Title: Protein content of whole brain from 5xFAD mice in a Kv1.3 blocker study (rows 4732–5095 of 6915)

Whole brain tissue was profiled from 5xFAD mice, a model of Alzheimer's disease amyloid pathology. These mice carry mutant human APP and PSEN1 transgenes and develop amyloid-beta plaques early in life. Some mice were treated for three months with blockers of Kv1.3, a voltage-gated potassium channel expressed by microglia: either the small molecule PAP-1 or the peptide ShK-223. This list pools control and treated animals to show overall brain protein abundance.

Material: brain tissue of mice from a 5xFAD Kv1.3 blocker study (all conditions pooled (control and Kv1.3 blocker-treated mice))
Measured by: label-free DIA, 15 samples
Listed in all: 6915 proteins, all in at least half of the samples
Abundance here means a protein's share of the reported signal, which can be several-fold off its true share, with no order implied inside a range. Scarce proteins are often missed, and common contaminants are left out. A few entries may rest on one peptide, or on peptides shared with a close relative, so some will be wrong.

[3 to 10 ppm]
gene_name	accession	name
Abhd17b	Q7M759	Alpha/beta hydrolase domain-containing protein 17B
Acvr1	P37172	Activin receptor type-1
Aga	Q64191	N(4)-(beta-N-acetylglucosaminyl)-L-asparaginase
Ago1	Q8CJG1	Protein argonaute-1
Agtpbp1	Q641K1	Cytosolic carboxypeptidase 1
Alkbh6	Q8K2U2	Probable RNA/DNA demethylase ALKBH6
Amigo1	Q80ZD8	Amphoterin-induced protein 1
Anapc1	P53995	Anaphase-promoting complex subunit 1
Aph1a	Q8BVF7	Gamma-secretase subunit APH-1A
Apoa1	Q00623	Apolipoprotein A-I
Arglu1	Q3UL36	Arginine and glutamate-rich protein 1
Arhgef10l	A2AWP8	Rho guanine nucleotide exchange factor 10-like protein
Arhgef17	Q80U35	Rho guanine nucleotide exchange factor 17
Arrb2	Q91YI4	Beta-arrestin-2
Atg12	Q9CQY1	Ubiquitin-like protein ATG12
Aup1	P70295	Lipid droplet-regulating VLDL assembly factor AUP1
B3gat3	P58158	Galactosylgalactosylxylosylprotein 3-beta-glucuronosyltransferase 3
Baz1b	Q9Z277	Tyrosine-protein kinase BAZ1B
Bclaf3	A2AG58	BCLAF1 and THRAP3 family member 3
Bet1l	O35153	BET1-like protein
Bin2	D3Z6Q9	Bridging integrator 2
Brinp2	Q6DFY8	BMP/retinoic acid-inducible neural-specific protein 2
Ca3	P16015	Carbonic anhydrase 3
Cacna1c	Q01815	Voltage-dependent L-type calcium channel subunit alpha-1C
Casp3	P70677	Caspase-3
Cavin2	Q63918	Caveolae-associated protein 2
Ccdc50	Q810U5	Coiled-coil domain-containing protein 50
Ccn2	P29268	CCN family member 2
Cd2bp2	Q9CWK3	CD2 antigen cytoplasmic tail-binding protein 2
Cd84	Q18PI6	SLAM family member 5
Cd99	Q8VCN6	CD99 antigen
Cdkn2aip	Q8BI72	CDKN2A-interacting protein
Cfap20	Q8BTU1	Cilia- and flagella-associated protein 20
Chac1	Q8R3J5	Glutathione-specific gamma-glutamylcyclotransferase 1
Chac2	Q9CQG1	Putative glutathione-specific gamma-glutamylcyclotransferase 2
Chat	Q03059	Choline O-acetyltransferase
Chka	O54804	Choline kinase alpha
Chn2	Q80XD1	Beta-chimaerin
Ciao1	Q99KN2	Probable cytosolic iron-sulfur protein assembly protein CIAO1
Ciao2b	Q9D187	Cytosolic iron-sulfur assembly component 2B
Clptm1l	Q8BXA5	Lipid scramblase CLPTM1L
Cnot11	Q9CWN7	CCR4-NOT transcription complex subunit 11
Cnot2	Q8C5L3	CCR4-NOT transcription complex subunit 2
Cnot3	Q8K0V4	CCR4-NOT transcription complex subunit 3
Cog8	Q9JJA2	Conserved oligomeric Golgi complex subunit 8
Col12a1	Q60847	Collagen alpha-1(XII) chain
Commd10	Q8JZY2	COMM domain-containing protein 10
Cox17	P56394	Cytochrome c oxidase copper chaperone
Cpne8	Q9DC53	Copine-8
Cpsf4	Q8BQZ5	Cleavage and polyadenylation specificity factor subunit 4
Csad	Q9DBE0	Cysteine sulfinic acid decarboxylase
Csf1r	P09581	Macrophage colony-stimulating factor 1 receptor
Cstpp1	Q8BHR8	Centriolar satellite-associated tubulin polyglutamylase complex regulator 1
Ctbp2	P56546	C-terminal-binding protein 2
Ctdspl	P58465	CTD small phosphatase-like protein
Ctu2	Q3U308	Cytoplasmic tRNA 2-thiolation protein 2
Cybc1	Q3TYS2	Cytochrome b-245 chaperone 1
D3Ertd751e	Q8BGN2	UPF0462 protein C4orf33 homolog
Dab1	P97318	Disabled homolog 1
Dact3	Q0PHV7	Dapper homolog 3
Dbndd2	Q9CRD4	Dysbindin domain-containing protein 2
Dcaf8	Q8N7N5	DDB1- and CUL4-associated factor 8
Dcn	P28654	Decorin
Ddn	Q80TS7	Dendrin
Dennd5a	Q6PAL8	DENN domain-containing protein 5A
Dgat1	Q9Z2A7	Diacylglycerol O-acyltransferase 1
Dhps	Q3TXU5	Deoxyhypusine synthase
Dhx29	Q6PGC1	ATP-dependent RNA helicase DHX29
Dhx57	Q6P5D3	Putative ATP-dependent RNA helicase DHX57
Dipk2a	Q3USZ8	Divergent protein kinase domain 2A
Dnajc19	Q9CQV7	Mitochondrial import inner membrane translocase subunit TIM14
Dok7	Q18PE0	Protein Dok-7
Dop1b	Q3UHQ6	Protein DOP1B
Dpy30	Q99LT0	Protein dpy-30 homolog
Dut	Q9CQ43	Deoxyuridine 5'-triphosphate nucleotidohydrolase
Eef1akmt1	Q9CY45	EEF1A lysine methyltransferase 1
Eef1akmt2	Q9D853	EEF1A lysine methyltransferase 2
Efnb1	P52795	Ephrin-B1
Egln1	Q91YE3	Egl nine homolog 1
Elp4	Q9ER73	Elongator complex protein 4
Emc6	Q9CQW0	ER membrane protein complex subunit 6
Eno3	P21550	Beta-enolase
Enpp2	Q9R1E6	Autotaxin
Eny2	Q9JIX0	Transcription and mRNA export factor ENY2
Epb41	P48193	Protein 4.1
Epm2a	Q9WUA5	Laforin
Erbin	Q80TH2	Erbin
Ercc1	P07903	DNA excision repair protein ERCC-1
Exosc5	Q9CRA8	Exosome complex component RRP46
Fam185a	Q7TPD2	Protein FAM185A
Fam234a	Q8C0Z1	Protein FAM234A
Far1	Q922J9	Fatty acyl-CoA reductase 1
Fbxl17	Q9QZN1	F-box/LRR-repeat protein 17
Fbxl20	Q9CZV8	F-box/LRR-repeat protein 20
Fbxo42	Q6PDJ6	F-box only protein 42
Fbxw11	Q5SRY7	F-box/WD repeat-containing protein 11
Fcgr2	P08101	Low affinity immunoglobulin gamma Fc region receptor II
Fcho1	Q8K285	F-BAR domain only protein 1
Ferry3	Q91YN0	FERRY endosomal RAB5 effector complex subunit 3
Fgfr3	Q61851	Fibroblast growth factor receptor 3
Fhip2a	Q8CDM8	FHF complex subunit HOOK interacting protein 2A
Fitm2	P59266	Acyl-coenzyme A diphosphatase FITM2
Foxn4	Q8K3Q3	Forkhead box protein N4
Frs3	Q91WJ0	Fibroblast growth factor receptor substrate 3
Fuom	Q8R2K1	Fucose mutarotase
Fyco1	Q8VDC1	FYVE and coiled-coil domain-containing protein 1
Gale	Q8R059	UDP-glucose 4-epimerase
Galm	Q8K157	Galactose mutarotase
Galns	Q571E4	N-acetylgalactosamine-6-sulfatase
Garem1	Q3UFT3	GRB2-associated and regulator of MAPK protein
Gbf1	Q6DFZ1	Golgi-specific brefeldin A-resistance guanine nucleotide exchange factor 1
Gjc2	Q8BQU6	Gap junction gamma-2 protein
Gla	P51569	Alpha-galactosidase A
Gne	Q91WG8	Bifunctional UDP-N-acetylglucosamine 2-epimerase/N-acetylmannosamine kinase
Gng10	Q9CXP8	Guanine nucleotide-binding protein G(I)/G(S)/G(O) subunit gamma-10
Gosr1	O88630	Golgi SNAP receptor complex member 1
Gpt2	Q8BGT5	Alanine aminotransferase 2
Gtf3c1	Q8K284	General transcription factor 3C polypeptide 1
Hcn3	O88705	Potassium/sodium hyperpolarization-activated cyclic nucleotide-gated channel 3
Hhatl	Q9D1G3	Protein-cysteine N-palmitoyltransferase HHAT-like protein
Hif1an	Q8BLR9	Hypoxia-inducible factor 1-alpha inhibitor
Hlcs	Q920N2	Biotin--protein ligase
Htatip2	Q9Z2G9	Protein HTATIP2
Ifit1	Q64282	Antiviral innate immune response effector IFIT1
Ift122	Q6NWV3	Intraflagellar transport protein 122 homolog
Ift25	Q9D6H2	Intraflagellar transport protein 25 homolog
Igbp1b	Q9QZ29	Immunoglobulin-binding protein 1b
Igf1r	Q60751	Insulin-like growth factor 1 receptor
Inpp5e	Q9JII1	Phosphatidylinositol polyphosphate 5-phosphatase type IV
Inpp5f	Q8CDA1	Phosphatidylinositide phosphatase SAC2
Ipo11	Q8K2V6	Importin-11
Iqcb1	Q8BP00	IQ calmodulin-binding motif-containing protein 1
Irf2bp2	E9Q1P8	Interferon regulatory factor 2-binding protein 2
Itih5	Q8BJD1	Inter-alpha-trypsin inhibitor heavy chain H5
Jakmip3	Q5DTN8	Janus kinase and microtubule-interacting protein 3
Jph1	Q9ET80	Junctophilin-1
Jpt2	Q6PGH2	Jupiter microtubule associated homolog 2
Kcnc2	Q14B80	Voltage-gated potassium channel KCNC2
Kcnip2	Q9JJ69	A-type potassium channel modulatory protein KCNIP2
Kcnk1	O08581	Potassium channel subfamily K member 1
Kcnt1	Q6ZPR4	Potassium channel subfamily T member 1
Kctd10	Q922M3	BTB/POZ domain-containing adapter for CUL3-mediated RhoA degradation protein 3
Kctd4	Q9D7X1	BTB/POZ domain-containing protein KCTD4
Khk	P97328	Ketohexokinase
Kif1b	Q60575	Kinesin-like protein KIF1B
Kifc2	O08672	Kinesin-like protein KIFC2
Klc4	Q9DBS5	Kinesin light chain 4
Lama5	Q61001	Laminin subunit alpha-5
Lbh	Q9CX60	Protein LBH
Lgals9	O08573	Galectin-9
Limk1	P53668	LIM domain kinase 1
Lpcat1	Q3TFD2	Lysophosphatidylcholine acyltransferase 1
Lpcat2	Q8BYI6	Lysophosphatidylcholine acyltransferase 2
Lrfn1	Q2WF71	Leucine-rich repeat and fibronectin type III domain-containing protein 1
Lrp1b	Q9JI18	Low-density lipoprotein receptor-related protein 1B
Lrrc8d	Q8BGR2	Volume-regulated anion channel subunit LRRC8D
Lsm1	Q8VC85	U6 snRNA-associated Sm-like protein LSm1
Ltn1	Q6A009	E3 ubiquitin-protein ligase listerin
Luzp1	Q8R4U7	Leucine zipper protein 1
Man2a2	Q8BRK9	Alpha-mannosidase 2x
Mast4	Q811L6	Microtubule-associated serine/threonine-protein kinase 4
Mb21d2	Q8C525	Nucleotidyltransferase MB21D2
Mbd3	Q9Z2D8	Methyl-CpG-binding domain protein 3
Mboat2	Q8R3I2	Membrane-bound glycerophospholipid O-acyltransferase 2
Mcur1	Q9CXD6	Mitochondrial calcium uniporter regulator 1
Mdga2	P60755	MAM domain-containing glycosylphosphatidylinositol anchor protein 2
Med24	Q99K74	Mediator of RNA polymerase II transcription subunit 24
Megf8	P60882	Multiple epidermal growth factor-like domains protein 8
Mief1	Q8BGV8	Mitochondrial dynamics protein MID51
Miga1	Q4QQM5	Mitoguardin 1
Mindy3	Q9CV28	Ubiquitin carboxyl-terminal hydrolase MINDY-3
Mipep	A6H611	Mitochondrial intermediate peptidase
Mllt11	P97783	Protein AF1q
Mrpl24	Q9CQ06	Large ribosomal subunit protein uL24m
Mrpl32	Q9DCI9	Large ribosomal subunit protein bL32m
Mrpl33	Q9CQP0	Large ribosomal subunit protein bL33m
Mrpl43	Q99N89	Large ribosomal subunit protein mL43
Mrpl47	Q8K2Y7	Large ribosomal subunit protein uL29m
Mrps26	Q80ZS3	Small ribosomal subunit protein mS26
Mrps6	P58064	Small ribosomal subunit protein bS6m
Msi1	Q61474	RNA-binding protein Musashi homolog 1
Myo1c	Q9WTI7	Unconventional myosin-Ic
Mzt1	Q8BUR9	Mitotic-spindle organizing protein 1
Mzt2	Q9CQ25	Mitotic-spindle organizing protein 2
Naa40	Q8VE10	N-alpha-acetyltransferase 40
Naaa	Q9D7V9	N-acylethanolamine-hydrolyzing acid amidase
Nacad	Q5SWP3	NAC-alpha domain-containing protein 1
Nacc1	Q7TSZ8	Nucleus accumbens-associated protein 1
Nav3	Q80TN7	Neuron navigator 3
Ncbp2	Q9CQ49	Nuclear cap-binding protein subunit 2
Ndc1	Q8VCB1	Nucleoporin NDC1
Ndfip2	Q91ZP6	NEDD4 family-interacting protein 2
Nell1	Q2VWQ2	Protein kinase C-binding protein NELL1
Nes	Q6P5H2	Nestin
Nhsl1	Q8CAF4	NHS-like protein 1
Nop10	Q9CQS2	H/ACA ribonucleoprotein complex subunit 3
Nos1ap	Q9D3A8	Carboxyl-terminal PDZ ligand of neuronal nitric oxide synthase protein
Nr2c2	P49117	Nuclear receptor subfamily 2 group C member 2
Nrbf2	Q8VCQ3	Nuclear receptor-binding factor 2
Nrip2	Q9JHR9	Nuclear receptor-interacting protein 2
Ntmt1	Q8R2U4	N-terminal Xaa-Pro-Lys N-methyltransferase 1
Nubp2	Q9R061	Cytosolic Fe-S cluster assembly factor NUBP2
Nudt14	Q9D142	Uridine diphosphate glucose pyrophosphatase NUDT14
Nudt18	Q3U2V3	8-oxo-dGDP phosphatase NUDT18
Nudt4	Q8R2U6	Diphosphoinositol polyphosphate phosphohydrolase 2
Nup133	Q8R0G9	Nuclear pore complex protein Nup133
Nup58	Q8R332	Nucleoporin p58/p45
Nvl	Q9DBY8	Nuclear valosin-containing protein-like
Nyap2	Q8BM65	Neuronal tyrosine-phosphorylated phosphoinositide-3-kinase adapter 2
Osbpl11	Q8CI95	Oxysterol-binding protein-related protein 11
P2rx7	Q9Z1M0	P2X purinoceptor 7
Pag1	Q3U1F9	Phosphoprotein associated with glycosphingolipid-enriched microdomains 1
Palmd	Q9JHU2	Palmdelphin
Paqr4	Q9JJE4	Progestin and adipoQ receptor family member 4
Pcdh8	Q7TSK3	Protocadherin-8
Pcid2	Q8BFV2	PCI domain-containing protein 2
Pcna	P17918	Proliferating cell nuclear antigen
Pcsk1n	Q9QXV0	ProSAAS
Pdcd4	Q61823	Programmed cell death protein 4
Pelo	Q80X73	Protein pelota homolog
Pex5	O09012	Peroxisomal targeting signal 1 receptor
Pik3c2a	Q61194	Phosphatidylinositol 4-phosphate 3-kinase C2 domain-containing subunit alpha
Pkn2	Q8BWW9	Serine/threonine-protein kinase N2
Pld2	P97813	Phospholipase D2
Plpp6	Q9D4F2	Polyisoprenoid diphosphate/phosphate phosphohydrolase PLPP6
Plxna3	P70208	Plexin-A3
Pmch	P56942	Pro-MCH
Pnck	Q9QYK9	Calcium/calmodulin-dependent protein kinase type 1B
Pofut2	Q8VHI3	GDP-fucose protein O-fucosyltransferase 2
Polr2b	Q8CFI7	DNA-directed RNA polymerase II subunit RPB2
Polr2i	P60898	DNA-directed RNA polymerase II subunit RPB9
Polr2m	Q6P6I6	DNA-directed RNA polymerase II subunit GRINL1A
Ppp1r3g	Q9CW07	Protein phosphatase 1 regulatory subunit 3G
Ppp1r8	Q8R3G1	Nuclear inhibitor of protein phosphatase 1
Ppp2r2b	Q6ZWR4	Serine/threonine-protein phosphatase 2A 55 kDa regulatory subunit B beta isoform
Prkab1	Q9R078	5'-AMP-activated protein kinase subunit beta-1
Prkcz	Q02956	Protein kinase C zeta type
Prmt7	Q922X9	Protein arginine N-methyltransferase 7
Prox2	Q8BII1	Prospero homeobox protein 2
Prpf40a	Q9R1C7	Pre-mRNA-processing factor 40 homolog A
Prrc2b	Q7TPM1	Protein PRRC2B
Ptbp3	Q8BHD7	Polypyrimidine tract-binding protein 3
Pter	Q60866	N-acetyltaurine hydrolase
Ptpn12	P35831	Tyrosine-protein phosphatase non-receptor type 12
Ptprc	P06800	Receptor-type tyrosine-protein phosphatase C
Rab26	Q504M8	Ras-related protein Rab-26
Rab27a	Q9ERI2	Ras-related protein Rab-27A
Rabl3	Q9D4V7	Rab-like protein 3
Rad50	P70388	DNA repair protein RAD50
Ramac	Q9CQY2	RNA guanine-N7 methyltransferase activating subunit
Ranbp10	Q6VN19	Ran-binding protein 10
Rbm22	Q8BHS3	Pre-mRNA-splicing factor RBM22
Rbm42	Q91V81	RNA-binding protein 42
Rem2	Q8VEL9	GTP-binding protein REM 2
Rgma	Q6PCX7	Repulsive guidance molecule A
Rgs9	O54828	Regulator of G-protein signaling 9
Ric8b	Q80XE1	Chaperone Ric-8B
Rigi	Q6Q899	Antiviral innate immune response receptor RIG-I
Ring1	O35730	E3 ubiquitin-protein ligase RING1
Riox2	Q8CD15	Ribosomal oxygenase 2
Rpap3	Q9D706	RNA polymerase II-associated protein 3
Rpp25	Q91WE3	Ribonuclease P protein subunit p25
Rprd1b	Q9CSU0	Regulation of nuclear pre-mRNA domain-containing protein 1B
Rps6ka4	Q9Z2B9	Ribosomal protein S6 kinase alpha-4
Rps6kb1	Q8BSK8	Ribosomal protein S6 kinase beta-1
Rragd	Q7TT45	Ras-related GTP-binding protein D
Rrp1	P56183	Ribosomal RNA processing protein 1 homolog A
Rsl1d1	Q8BVY0	Ribosomal L1 domain-containing protein 1
Rtn4r	Q99PI8	Reticulon-4 receptor
S100a11	P50543	Protein S100-A11
Samd11	Q1RNF8	Sterile alpha motif domain-containing protein 11
Samhd1	Q60710	Deoxynucleoside triphosphate triphosphohydrolase SAMHD1
Satb2	Q8VI24	DNA-binding protein SATB2
Sc5d	O88822	Lathosterol oxidase
Scaf8	Q6DID3	SR-related and CTD-associated factor 8
Sdc2	P43407	Syndecan-2
Sdsl	Q8R238	Serine dehydratase-like
Sec14l1	A8Y5H7	SEC14-like protein 1
Sfr1	Q8BP27	Swi5-dependent recombination DNA repair protein 1 homolog
Sfrp1	Q8C4U3	Secreted frizzled-related protein 1
Sh3pxd2a	O89032	SH3 and PX domain-containing protein 2A
Shtn1	Q8K2Q9	Shootin-1
Skic2	Q6NZR5	Superkiller complex protein 2
Skic3	F8VPK0	Superkiller complex protein 3
Slc25a19	Q9DAM5	Mitochondrial thiamine pyrophosphate carrier
Slc31a1	Q8K211	High affinity copper uptake protein 1
Slc39a7	Q31125	Zinc transporter SLC39A7
Slc43a2	Q8CGA3	Large neutral amino acids transporter small subunit 4
Slc5a3	Q9JKZ2	Sodium/myo-inositol cotransporter
Slitrk1	Q810C1	SLIT and NTRK-like protein 1
Smarce1	O54941	SWI/SNF-related matrix-associated actin-dependent regulator of chromatin subfamily E member 1
Smndc1	Q8BGT7	Survival of motor neuron-related-splicing factor 30
Snx13	Q6PHS6	Sorting nexin-13
Snx24	Q9CRB0	Sorting nexin-24
Spag7	Q7TNE3	Sperm-associated antigen 7
Sparc	P07214	SPARC
Sphk2	Q9JIA7	Sphingosine kinase 2
Spin1	Q61142	Spindlin-1
Spns1	Q8R0G7	Protein spinster homolog 1
Srgap1	Q91Z69	SLIT-ROBO Rho GTPase-activating protein 1
Ssbp3	Q9D032	Single-stranded DNA-binding protein 3
Stac2	Q8R1B0	SH3 and cysteine-rich domain-containing protein 2
Stard3nl	Q9DCI3	STARD3 N-terminal-like protein
Stat5b	P42232	Signal transducer and activator of transcription 5B
Stau1	Q9Z108	Double-stranded RNA-binding protein Staufen homolog 1
Strada	Q3UUJ4	STE20-related kinase adapter protein alpha
Sun1	Q9D666	SUN domain-containing protein 1
Sun2	Q8BJS4	SUN domain-containing protein 2
Syngr2	O55101	Synaptogyrin-2
Syvn1	Q9DBY1	E3 ubiquitin-protein ligase synoviolin
Tab1	Q8CF89	TGF-beta-activated kinase 1 and MAP3K7-binding protein 1
Tacc2	Q9JJG0	Transforming acidic coiled-coil-containing protein 2
Tanc1	Q0VGY8	Protein TANC1
Tapt1	Q4VBD2	Transmembrane anterior posterior transformation protein 1
Tbc1d22a	Q8R5A6	TBC1 domain family member 22A
Tbc1d4	Q8BYJ6	TBC1 domain family member 4
Tbc1d8b	A3KGB4	TBC1 domain family member 8B
Tdrp	Q8C5P7	Testis development-related protein
Terf2ip	Q91VL8	Telomeric repeat-binding factor 2-interacting protein 1
Tfcp2	Q9ERA0	Alpha-globin transcription factor CP2
Thoc3	Q8VE80	THO complex subunit 3
Tia1	P52912	Cytotoxic granule associated RNA binding protein TIA1
Timp2	P25785	Metalloproteinase inhibitor 2
Tlcd1	Q99JT6	TLC domain-containing protein 1
Tle3	Q08122	Transducin-like enhancer protein 3
Tmcc2	Q80W04	Transmembrane and coiled-coil domains protein 2
Tmeff1	Q6PFE7	Tomoregulin-1
Tmem177	Q8BPE4	Transmembrane protein 177
Tmem201	A2A8U2	Transmembrane protein 201
Tmem229a	B9EJI9	Transmembrane protein 229A
Tmem230	Q8CIB6	Transmembrane protein 230
Tmem59l	Q7TNI2	Transmembrane protein 59-like
Tmod3	Q9JHJ0	Tropomodulin-3
Tnfaip8	Q921Z5	Tumor necrosis factor alpha-induced protein 8
Tp53rkb	Q99PW4	EKC/KEOPS complex subunit Tp53rkb
Traf3ip3	Q8C0G2	TRAF3-interacting JNK-activating modulator
Trmt1	Q3TX08	tRNA (guanine(26)-N(2))-dimethyltransferase
Tspan9	Q8BJU2	Tetraspanin-9
Uap1	Q91YN5	UDP-N-acetylhexosamine pyrophosphorylase
Ubash3b	Q8BGG7	Ubiquitin-associated and SH3 domain-containing protein B
Ube2f	Q9CY34	NEDD8-conjugating enzyme UBE2F
Ubtd2	Q6PGH0	Ubiquitin domain-containing protein 2
Ugt8	Q64676	2-hydroxyacylsphingosine 1-beta-galactosyltransferase
Ulk2	Q9QY01	Serine/threonine-protein kinase ULK2
Unc119	Q9Z2R6	Protein unc-119 homolog A
Urm1	Q9D2P4	Ubiquitin-related modifier 1
Usp39	Q3TIX9	Ubiquitin carboxyl-terminal hydrolase 39
Utp11	Q9CZJ1	Probable U3 small nucleolar RNA-associated protein 11
Vezt	Q3ZK22	Vezatin
Vma21	Q78T54	Vacuolar ATPase assembly integral membrane protein Vma21
Vwa1	Q8R2Z5	von Willebrand factor A domain-containing protein 1
Wwc1	Q5SXA9	Protein KIBRA
Wwc2	Q6NXJ0	Protein WWC2
Xpot	Q9CRT8	Exportin-T
Yod1	Q8CB27	Ubiquitin thioesterase OTU1
Ypel5	P62700	Protein yippee-like 5
Ythdf1	P59326	YTH domain-containing family protein 1
Ythdf2	Q91YT7	YTH domain-containing family protein 2
Zc3h4	Q6ZPZ3	Zinc finger CCCH domain-containing protein 4
Zfand6	Q9DCH6	AN1-type zinc finger protein 6
Zmat2	Q9CPW7	Zinc finger matrin-type protein 2
Znf365	Q8BG89	Protein ZNF365
Znrd2	P56873	Protein ZNRD2
Zswim8	Q3UHH1	Zinc finger SWIM domain-containing protein 8